Title: Arabidopsis thaliana UGT85A2 (UDP-glycosyltransferase 85A2)

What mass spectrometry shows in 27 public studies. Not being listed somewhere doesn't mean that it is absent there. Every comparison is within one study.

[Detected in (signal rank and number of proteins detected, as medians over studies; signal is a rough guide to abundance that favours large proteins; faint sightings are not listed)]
- root  #1800 of 6600 (5 studies, 1100 to 2500)
- seedling  #1900 of 4700 (13 studies, middle half 1500 to 2900)
- whole plant  #2000 of 4800 (4 studies, 1300 to 3500)
- leaf epidermis (Arabidopsis thaliana with Fusarium graminearum)  #1700 of 3600 (1 study)
- leaf  #1900 of 2800 (1 study)
- shoot  #2800 of 6000 (3 studies, 2400 to 3400)
- leaf epidermis  #2500 of 3700 (1 study)
- cell suspension culture  #3100 of 4800 (1 study)

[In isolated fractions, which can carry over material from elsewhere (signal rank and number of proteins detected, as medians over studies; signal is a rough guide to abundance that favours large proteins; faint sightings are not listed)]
- hypocotyl, cytosol  #180 of 2900 (1 study)

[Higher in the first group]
- pNHP1 line vs wild type, in leaves of 28-day-old Arabidopsis thaliana plants: 1.8x (n=3)
- pNHP2 line vs wild type, in leaves of 28-day-old Arabidopsis thaliana plants: 1.8x (n=3)
- imbibed (48 h) vs after-ripened seeds, monosomal fraction, in seeds of Arabidopsis thaliana accession Col-0: quantified only in Col IM mono (n=3)
- proUBQ10::sfGFP-MfnG (OMY-producing) vs wild type, in shoots of 14-day-old Arabidopsis thaliana seedlings grown on MS Gelzan plates: 1.8x (n=3)
- carbon starvation vs control with carbon, in Arabidopsis thaliana Col-0 plants: 1.7x (n=4)
- carbon starvation vs control with carbon, in atg5 knockout, in Arabidopsis thaliana plants: 2x (n=4)
- carbon starvation vs control with carbon, in atg7 knockout, in Arabidopsis thaliana plants: 1.7x (n=4)
- carbon starvation vs control with carbon, in atg8 nine-gene mutant, in Arabidopsis thaliana plants: 1.6x (n=4)

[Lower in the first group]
- 24 h white light vs 0 h (etiolated), in whole seedlings of Arabidopsis thaliana Col-0 grown 3 days in the dark: 1.7x (n=3)
- 48 h white light vs 0 h (etiolated), in whole seedlings of Arabidopsis thaliana Col-0 grown 3 days in the dark: 2x (n=3)
- 72 h white light vs 0 h (etiolated), in whole seedlings of Arabidopsis thaliana Col-0 grown 3 days in the dark: 1.9x (n=3)
- 96 h white light vs 0 h (etiolated), in whole seedlings of Arabidopsis thaliana Col-0 grown 3 days in the dark: 2.1x (n=3)